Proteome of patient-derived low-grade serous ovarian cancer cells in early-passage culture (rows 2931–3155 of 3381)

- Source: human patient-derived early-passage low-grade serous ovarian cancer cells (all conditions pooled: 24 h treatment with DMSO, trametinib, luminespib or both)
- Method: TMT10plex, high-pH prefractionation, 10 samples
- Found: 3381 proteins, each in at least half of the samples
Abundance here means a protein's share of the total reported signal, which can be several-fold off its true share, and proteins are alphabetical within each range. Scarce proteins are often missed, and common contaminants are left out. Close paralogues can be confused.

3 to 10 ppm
{"gene": "ABCB10", "description": "ATP-binding cassette sub-family B member 10, mitochondrial"}
{"gene": "ABTB2", "description": "Ankyrin repeat and BTB/POZ domain-containing protein 2"}
{"gene": "ACAA2", "description": "3-ketoacyl-CoA thiolase, mitochondrial"}
{"gene": "ADAM10", "description": "Disintegrin and metalloproteinase domain-containing protein 10"}
{"gene": "ADCK5", "description": "Uncharacterized aarF domain-containing protein kinase 5"}
{"gene": "AFG2B", "description": "ATPase family gene 2 protein homolog B"}
{"gene": "AGPAT2", "description": "1-acyl-sn-glycerol-3-phosphate acyltransferase beta"}
{"gene": "AHNAK2", "description": "Protein AHNAK2"}
{"gene": "AKAP1", "description": "A-kinase anchor protein 1, mitochondrial"}
{"gene": "ANK3", "description": "Ankyrin-3"}
{"gene": "ANKRD17", "description": "Ankyrin repeat domain-containing protein 17"}
{"gene": "ANKZF1", "description": "tRNA endonuclease ANKZF1"}
{"gene": "ARFGAP3", "description": "ADP-ribosylation factor GTPase-activating protein 3"}
{"gene": "ARL2", "description": "ADP-ribosylation factor-like protein 2"}
{"gene": "ARL6IP1", "description": "ADP-ribosylation factor-like protein 6-interacting protein 1"}
{"gene": "ASCC2", "description": "Activating signal cointegrator 1 complex subunit 2"}
{"gene": "ASL", "description": "Argininosuccinate lyase"}
{"gene": "ASMTL", "description": "Probable bifunctional dTTP/UTP pyrophosphatase/methyltransferase protein"}
{"gene": "ATAD5", "description": "ATPase family AAA domain-containing protein 5"}
{"gene": "ATG2A", "description": "Autophagy-related protein 2 homolog A"}
{"gene": "ATPAF2", "description": "ATP synthase mitochondrial F1 complex assembly factor 2"}
{"gene": "ATRN", "description": "Attractin"}
{"gene": "BAZ2A", "description": "Bromodomain adjacent to zinc finger domain protein 2A"}
{"gene": "BDH1", "description": "D-beta-hydroxybutyrate dehydrogenase, mitochondrial"}
{"gene": "BPTF", "description": "Nucleosome-remodeling factor subunit BPTF"}
{"gene": "BTF3", "description": "Transcription factor BTF3"}
{"gene": "C17orf75", "description": "Protein Njmu-R1"}
{"gene": "CALU", "description": "Calumenin"}
{"gene": "CAPG", "description": "Macrophage-capping protein"}
{"gene": "CBFB", "description": "Core-binding factor subunit beta"}
{"gene": "CBL", "description": "E3 ubiquitin-protein ligase CBL"}
{"gene": "CCDC88A", "description": "Girdin"}
{"gene": "CCNT1", "description": "Cyclin-T1"}
{"gene": "CCZ1/CCZ1B", "description": "Vacuolar fusion protein CCZ1 homolog"}
{"gene": "CDC40", "description": "Pre-mRNA-processing factor 17"}
{"gene": "CDIPT", "description": "CDP-diacylglycerol--inositol 3-phosphatidyltransferase"}
{"gene": "CDK18", "description": "Cyclin-dependent kinase 18"}
{"gene": "CENPM", "description": "Centromere protein M"}
{"gene": "CEP250", "description": "Centrosome-associated protein CEP250"}
{"gene": "CKB", "description": "Creatine kinase B-type"}
{"gene": "CLDN4/CLDN9/CLDN6/…", "description": "Claudin-4"}
{"gene": "CLK4", "description": "Dual specificity protein kinase CLK4"}
{"gene": "CLPP", "description": "ATP-dependent Clp protease proteolytic subunit, mitochondrial"}
{"gene": "COL4A1", "description": "Collagen alpha-1(IV) chain"}
{"gene": "COPS7A", "description": "COP9 signalosome complex subunit 7a"}
{"gene": "CSNK1G2", "description": "Casein kinase I isoform gamma-2"}
{"gene": "CSNK2A2", "description": "Casein kinase II subunit alpha'"}
{"gene": "CYLD", "description": "Ubiquitin carboxyl-terminal hydrolase CYLD"}
{"gene": "DAGLB", "description": "Diacylglycerol lipase-beta"}
{"gene": "DCAF7", "description": "DDB1- and CUL4-associated factor 7"}
{"gene": "DCAF8", "description": "DDB1- and CUL4-associated factor 8"}
{"gene": "DCUN1D5", "description": "DCN1-like protein 5"}
{"gene": "DEPDC1", "description": "DEP domain-containing protein 1A"}
{"gene": "DEPDC1B", "description": "DEP domain-containing protein 1B"}
{"gene": "DFFB", "description": "DNA fragmentation factor subunit beta"}
{"gene": "DNAJC16", "description": "DnaJ homolog subfamily C member 16"}
{"gene": "EARS2", "description": "Nondiscriminating glutamyl-tRNA synthetase EARS2, mitochondrial"}
{"gene": "EFR3A", "description": "Protein EFR3 homolog A"}
{"gene": "EP300", "description": "Histone acetyltransferase p300"}
{"gene": "EP400", "description": "E1A-binding protein p400"}
{"gene": "EPS8", "description": "Epidermal growth factor receptor kinase substrate 8"}
{"gene": "ERC1", "description": "ELKS/Rab6-interacting/CAST family member 1"}
{"gene": "ERI1", "description": "3'-5' exoribonuclease 1"}
{"gene": "ESPL1", "description": "Separin"}
{"gene": "ESRP2", "description": "Epithelial splicing regulatory protein 2"}
{"gene": "ESRRA", "description": "Steroid hormone receptor ERR1"}
{"gene": "EXOC5", "description": "Exocyst complex component 5"}
{"gene": "EXOC6B", "description": "Exocyst complex component 6B"}
{"gene": "EXOC7", "description": "Exocyst complex component 7"}
{"gene": "EZH1", "description": "Histone-lysine N-methyltransferase EZH1"}
{"gene": "FA2H", "description": "Fatty acid 2-hydroxylase"}
{"gene": "FADS3", "description": "Fatty acid desaturase 3"}
{"gene": "FAM135A", "description": "Protein FAM135A"}
{"gene": "FASTKD3", "description": "FAST kinase domain-containing protein 3, mitochondrial"}
{"gene": "FBXO3", "description": "F-box only protein 3"}
{"gene": "FER", "description": "Tyrosine-protein kinase Fer"}
{"gene": "FHOD1", "description": "FH1/FH2 domain-containing protein 1"}
{"gene": "FIRRM", "description": "FIGNL1-interacting regulator of recombination and mitosis"}
{"gene": "GMPPA", "description": "Mannose-1-phosphate guanylyltransferase regulatory subunit alpha"}
{"gene": "GPR107", "description": "Protein GPR107"}
{"gene": "GPSM1", "description": "G-protein-signaling modulator 1"}
{"gene": "GTF2H1", "description": "General transcription factor IIH subunit 1"}
{"gene": "HDAC3", "description": "Histone deacetylase 3"}
{"gene": "HELZ", "description": "Probable helicase with zinc finger domain"}
{"gene": "HLCS", "description": "Biotin--protein ligase"}
{"gene": "HMGCR", "description": "3-hydroxy-3-methylglutaryl-coenzyme A reductase"}
{"gene": "HPS5", "description": "BLOC-2 complex member HPS5"}
{"gene": "HTRA2", "description": "Serine protease HTRA2, mitochondrial"}
{"gene": "IBA57", "description": "Iron-sulfur cluster assembly factor IBA57, mitochondrial"}
{"gene": "IFIH1", "description": "Interferon-induced helicase C domain-containing protein 1"}
{"gene": "IFT56", "description": "Intraflagellar transport protein 56"}
{"gene": "INPP5B", "description": "Type II inositol 1,4,5-trisphosphate 5-phosphatase"}
{"gene": "INTS13", "description": "Integrator complex subunit 13"}
{"gene": "INTS2", "description": "Integrator complex subunit 2"}
{"gene": "IPO13", "description": "Importin-13"}
{"gene": "IRF3", "description": "Interferon regulatory factor 3"}
{"gene": "IRF6", "description": "Interferon regulatory factor 6"}
{"gene": "ISOC2", "description": "Isochorismatase domain-containing protein 2"}
{"gene": "KDM3B", "description": "Lysine-specific demethylase 3B"}
{"gene": "KDM4B", "description": "Lysine-specific demethylase 4B"}
{"gene": "KDM5C", "description": "Lysine-specific demethylase 5C"}
{"gene": "KRIT1", "description": "Krev interaction trapped protein 1"}
{"gene": "KRT7", "description": "Keratin, type II cytoskeletal 7"}
{"gene": "LAD1", "description": "Ladinin-1"}
{"gene": "LSR", "description": "Lipolysis-stimulated lipoprotein receptor"}
{"gene": "MAP7D1", "description": "MAP7 domain-containing protein 1"}
{"gene": "MAPK8", "description": "Mitogen-activated protein kinase 8"}
{"gene": "MARCHF6", "description": "E3 ubiquitin-protein ligase MARCHF6"}
{"gene": "MAU2", "description": "MAU2 chromatid cohesion factor homolog"}
{"gene": "MEPCE", "description": "7SK snRNA methylphosphate capping enzyme"}
{"gene": "METAP2", "description": "Methionine aminopeptidase 2"}
{"gene": "METTL14", "description": "N(6)-adenosine-methyltransferase non-catalytic subunit METTL14"}
{"gene": "MGAT1", "description": "Alpha-1,3-mannosyl-glycoprotein 2-beta-N-acetylglucosaminyltransferase"}
{"gene": "MGRN1", "description": "E3 ubiquitin-protein ligase MGRN1"}
{"gene": "MOCS3", "description": "Adenylyltransferase and sulfurtransferase MOCS3"}
{"gene": "MPC2", "description": "Mitochondrial pyruvate carrier 2"}
{"gene": "MT-ND4", "description": "NADH-ubiquinone oxidoreductase chain 4"}
{"gene": "MTA2", "description": "Metastasis-associated protein MTA2"}
{"gene": "MTARC1", "description": "Mitochondrial amidoxime-reducing component 1"}
{"gene": "MTARC2", "description": "Mitochondrial amidoxime reducing component 2"}
{"gene": "NADK2", "description": "NAD kinase 2, mitochondrial"}
{"gene": "NAF1", "description": "H/ACA ribonucleoprotein complex non-core subunit NAF1"}
{"gene": "NCAPH2", "description": "Condensin-2 complex subunit H2"}
{"gene": "NDUFAF6", "description": "NADH dehydrogenase (ubiquinone) complex I, assembly factor 6"}
{"gene": "NEU1", "description": "Sialidase-1"}
{"gene": "NFXL1", "description": "NF-X1-type zinc finger protein NFXL1"}
{"gene": "NKIRAS2", "description": "NF-kappa-B inhibitor-interacting Ras-like protein 2"}
{"gene": "NUDT21", "description": "Cleavage and polyadenylation specificity factor subunit 5"}
{"gene": "ORC3", "description": "Origin recognition complex subunit 3"}
{"gene": "PAN3", "description": "PAN2-PAN3 deadenylation complex subunit PAN3"}
{"gene": "PANX1", "description": "Pannexin-1"}
{"gene": "PCNX3", "description": "Pecanex-like protein 3"}
{"gene": "PDZD8", "description": "PDZ domain-containing protein 8"}
{"gene": "PEDS1", "description": "Plasmanylethanolamine desaturase 1"}
{"gene": "PGGHG", "description": "Protein-glucosylgalactosylhydroxylysine glucosidase"}
{"gene": "PGP", "description": "Glycerol-3-phosphate phosphatase"}
{"gene": "PGPEP1", "description": "Pyroglutamyl-peptidase 1"}
{"gene": "PIGN", "description": "GPI ethanolamine phosphate transferase 1"}
{"gene": "PKP3", "description": "Plakophilin-3"}
{"gene": "PLEKHM1", "description": "Pleckstrin homology domain-containing family M member 1"}
{"gene": "PLIN3", "description": "Perilipin-3"}
{"gene": "POLA2", "description": "DNA polymerase alpha subunit B"}
{"gene": "POLR3C", "description": "DNA-directed RNA polymerase III subunit RPC3"}
{"gene": "PPIP5K2", "description": "Inositol hexakisphosphate and diphosphoinositol-pentakisphosphate kinase 2"}
{"gene": "PPM1G", "description": "Protein phosphatase 1G"}
{"gene": "PPP1R10", "description": "Serine/threonine-protein phosphatase 1 regulatory subunit 10"}
{"gene": "PRKAG1", "description": "5'-AMP-activated protein kinase subunit gamma-1"}
{"gene": "PRKCA/PRKCB", "description": "Protein kinase C alpha type"}
{"gene": "PRPF3", "description": "U4/U6 small nuclear ribonucleoprotein Prp3"}
{"gene": "PSMB9", "description": "Proteasome subunit beta type-9"}
{"gene": "PSMD4", "description": "26S proteasome non-ATPase regulatory subunit 4"}
{"gene": "PSPH", "description": "Phosphoserine phosphatase"}
{"gene": "PTAR1", "description": "Protein prenyltransferase alpha subunit repeat-containing protein 1"}
{"gene": "QRICH1", "description": "Transcriptional regulator QRICH1"}
{"gene": "RAD23B", "description": "UV excision repair protein RAD23 homolog B"}
{"gene": "RAD51C", "description": "DNA repair protein RAD51 homolog 3"}
{"gene": "RAI14", "description": "Ankycorbin"}
{"gene": "RBM28", "description": "RNA-binding protein 28"}
{"gene": "RBM5", "description": "RNA-binding protein 5"}
{"gene": "RFC2", "description": "Replication factor C subunit 2"}
{"gene": "RIPOR1", "description": "Rho family-interacting cell polarization regulator 1"}
{"gene": "RNGTT", "description": "mRNA-capping enzyme"}
{"gene": "RPL24", "description": "Large ribosomal subunit protein eL24"}
{"gene": "RPL27", "description": "Large ribosomal subunit protein eL27"}
{"gene": "RPL35A", "description": "Large ribosomal subunit protein eL33"}
{"gene": "RRP1", "description": "Ribosomal RNA processing protein 1 homolog A"}
{"gene": "RSPRY1", "description": "RING finger and SPRY domain-containing protein 1"}
{"gene": "RTF1", "description": "RNA polymerase-associated protein RTF1 homolog"}
{"gene": "RTTN", "description": "Rotatin"}
{"gene": "RUFY1", "description": "RUN and FYVE domain-containing protein 1"}
{"gene": "RUSF1", "description": "RUS family member 1"}
{"gene": "RWDD1", "description": "RWD domain-containing protein 1"}
{"gene": "SCRN3", "description": "Secernin-3"}
{"gene": "SEC14L1", "description": "SEC14-like protein 1"}
{"gene": "SEC24D", "description": "Protein transport protein Sec24D"}
{"gene": "SESTD1", "description": "SEC14 domain and spectrin repeat-containing protein 1"}
{"gene": "SGMS1", "description": "Phosphatidylcholine:ceramide cholinephosphotransferase 1"}
{"gene": "SLC12A9", "description": "Solute carrier family 12 member 9"}
{"gene": "SLC25A29", "description": "Mitochondrial basic amino acids transporter"}
{"gene": "SLC25A30", "description": "Kidney mitochondrial carrier protein 1"}
{"gene": "SLC39A11", "description": "Zinc transporter ZIP11"}
{"gene": "SMCR8", "description": "Guanine nucleotide exchange protein SMCR8"}
{"gene": "SMG7", "description": "Nonsense-mediated mRNA decay factor SMG7"}
{"gene": "SNRNP27", "description": "U4/U6.U5 small nuclear ribonucleoprotein 27 kDa protein"}
{"gene": "SNX16", "description": "Sorting nexin-16"}
{"gene": "SPATA20", "description": "Spermatogenesis-associated protein 20"}
{"gene": "SPATS2L", "description": "SPATS2-like protein"}
{"gene": "SPR", "description": "Sepiapterin reductase"}
{"gene": "SRBD1", "description": "S1 RNA-binding domain-containing protein 1"}
{"gene": "SRCAP", "description": "Helicase SRCAP"}
{"gene": "ST3GAL1", "description": "CMP-N-acetylneuraminate-beta-galactosamide-alpha-2,3-sialyltransferase 1"}
{"gene": "STAT5B", "description": "Signal transducer and activator of transcription 5B"}
{"gene": "STING1", "description": "Stimulator of interferon genes protein"}
{"gene": "STK26/STK25", "description": "Serine/threonine-protein kinase 26"}
{"gene": "STRIP2", "description": "Striatin-interacting protein 2"}
{"gene": "SUZ12", "description": "Polycomb protein SUZ12"}
{"gene": "SYF2", "description": "Pre-mRNA-splicing factor SYF2"}
{"gene": "SYTL4", "description": "Synaptotagmin-like protein 4"}
{"gene": "SZT2", "description": "KICSTOR complex protein SZT2"}
{"gene": "TAF15/FUS", "description": "TATA-binding protein-associated factor 2N"}
{"gene": "TANC2", "description": "Protein TANC2"}
{"gene": "TASOR2", "description": "Protein TASOR 2"}
{"gene": "TDP1", "description": "Tyrosyl-DNA phosphodiesterase 1"}
{"gene": "TGS1", "description": "Trimethylguanosine synthase"}
{"gene": "THAP12", "description": "52 kDa repressor of the inhibitor of the protein kinase"}
{"gene": "TIGAR", "description": "Fructose-2,6-bisphosphatase TIGAR"}
{"gene": "TM7SF2", "description": "Delta(14)-sterol reductase TM7SF2"}
{"gene": "TMC4", "description": "Voltage-gated chloride channel TMC4"}
{"gene": "TMEM11", "description": "Transmembrane protein 11, mitochondrial"}
{"gene": "TMEM161A", "description": "Transmembrane protein 161A"}
{"gene": "TMF1", "description": "TATA element modulatory factor"}
{"gene": "TPX2", "description": "Targeting protein for Xklp2"}
{"gene": "TRIM21", "description": "E3 ubiquitin-protein ligase TRIM21"}
{"gene": "TRMT61A", "description": "tRNA (adenine(58)-N(1))-methyltransferase catalytic subunit TRMT61A"}
{"gene": "TTC19", "description": "Tetratricopeptide repeat protein 19, mitochondrial"}
{"gene": "UBASH3B", "description": "Ubiquitin-associated and SH3 domain-containing protein B"}
{"gene": "UBE2E3", "description": "Ubiquitin-conjugating enzyme E2 E3"}
{"gene": "UBE2Z", "description": "Ubiquitin-conjugating enzyme E2 Z"}
{"gene": "UQCRQ", "description": "Cytochrome b-c1 complex subunit 8"}
{"gene": "USP36", "description": "Ubiquitin carboxyl-terminal hydrolase 36"}
{"gene": "USP4", "description": "Ubiquitin carboxyl-terminal hydrolase 4"}
{"gene": "WDR47", "description": "WD repeat-containing protein 47"}
{"gene": "WWC2", "description": "Protein WWC2"}
{"gene": "YIF1A", "description": "Protein YIF1A"}
{"gene": "ZZEF1", "description": "Zinc finger ZZ-type and EF-hand domain-containing protein 1"}